Title: Plp2 – Proteolipid protein 2 in Cricetulus griseus

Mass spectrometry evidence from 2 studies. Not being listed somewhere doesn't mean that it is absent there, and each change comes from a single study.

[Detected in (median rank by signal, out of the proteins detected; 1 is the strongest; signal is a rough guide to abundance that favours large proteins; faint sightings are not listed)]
- CHO-K1 cells  #1700 of 5500 (1 study)
- CHO-K1GS cells  #2400 of 4700 (1 study)

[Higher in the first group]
- Chinese hamster ovary CHO-K1 cells | ArtB subunit (7.25 µg/ml, 4 h) vs buffer | 1.5-fold (n=4)